# DE 18:1

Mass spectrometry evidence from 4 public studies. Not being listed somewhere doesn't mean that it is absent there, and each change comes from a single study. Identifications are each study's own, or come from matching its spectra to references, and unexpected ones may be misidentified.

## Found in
• blood plasma (Homo sapiens): 1 study
• HT-1080 cells (Homo sapiens): 1 study
• heart ventricle (Mus musculus): 1 study
• blood plasma (Mus musculus): 1 study

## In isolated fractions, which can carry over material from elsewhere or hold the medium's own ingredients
• kidney cortex, mitochondria (Rattus norvegicus): 1 study

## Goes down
• ventricles of approximately 20-week-old female FVB/N mice; caPI3K transgene (homozygous) vs non-transgenic, females: 1.8x (n=12)